# Small molecules in date palm (Phoenix dactylifera) fruit by GC-MS

Peel and flesh of mature date palm fruits were profiled by gas chromatography–mass spectrometry. The samples cover many varieties from 14 countries, collected in two separate years. One collection was mostly dried, marketed dates from the Gulf region; the other was mostly fresh dates picked from palms in North Africa. Values are pooled across all these varieties and post-harvest conditions, so they describe date fruit in general rather than any one cultivar.

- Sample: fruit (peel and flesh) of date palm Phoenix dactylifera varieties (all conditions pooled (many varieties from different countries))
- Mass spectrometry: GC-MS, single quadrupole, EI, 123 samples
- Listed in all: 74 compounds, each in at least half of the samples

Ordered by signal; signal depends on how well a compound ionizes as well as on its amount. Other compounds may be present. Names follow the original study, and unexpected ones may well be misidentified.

Fructose; Glucose; Phosphate; Sorbitol: seen in 62 of 123; Sucrose; Isomaltose; Alanine; Malic acid; myo-Inositol; Glycerol; 1-Kestose: seen in 121 of 123; Gluconic acid; Lactic acid; Maltulose: seen in 115 of 123; Fumaric acid; Glyceric acid; Erythronic acid (tentative); Ribose; Xylose: seen in 121 of 123; Dihydroxyacetone; Ribitol: seen in 119 of 123; Glucosamine: seen in 119 of 123; 2,3-Butanediol: seen in 122 of 123; Asparagine: seen in 121 of 123; 3-Deoxyglucosone: seen in 120 of 123; Glycine; Arabinose: seen in 118 of 123; Erythritol; Glycolic acid.
Threonic acid; Fucose: seen in 118 of 123; Ribulose; Erythrulose; Xylonic acid: seen in 122 of 123; Threitol; Hydroxypyruvic acid; Glucose 6-phosphate; Propylene glycol; 2-Hydroxyglutaric acid; Butanetriol; Ethanolamine; Serine: seen in 122 of 123; Fructose 6-phosphate; 2-Pyrrolidinone; Palatinitol: seen in 87 of 123; Xylitol; 3-Hydroxypropanoic acid; Acetylphosphate: seen in 62 of 123; beta-Alanine; Succinic acid; Xylulose: seen in 122 of 123; 3-Deoxy-D-manno-octulosonic acid; 2-Hydroxybutyric acid: seen in 112 of 123; 3-Hydroxybutyric acid; Pyruvic acid: seen in 122 of 123; Citramalic acid; Inositol 1-phosphate: seen in 110 of 123; Fructose 1-phosphate.
4-Hydroxybutyric acid; Homoserine: seen in 104 of 123; Glucosaminic acid: seen in 116 of 123; Erythrose: seen in 115 of 123; 2-Furoic acid: seen in 109 of 123; Ribonic acid; 2-Aminobutyric acid: seen in 108 of 123; beta-Sitosterol: seen in 71 of 123; Erythronic acid gamma-lactone: seen in 122 of 123; 3-Hydroxypyridine: seen in 108 of 123; alpha-Tocopherol: seen in 71 of 123; Arabitol: seen in 106 of 123; Methylphosphate: seen in 62 of 123; Acetoacetic acid: seen in 106 of 123; Thymine: seen in 92 of 123; S-Methylcysteine: seen in 88 of 123.

Fructose and glucose far outrank every other detected compound, with sucrose much lower. That fits dates in which sucrose has largely been inverted to its component sugars on ripening. Sugar alcohols such as sorbitol and myo-inositol, and organic acids such as malic and fumaric acid, make up much of the next tier.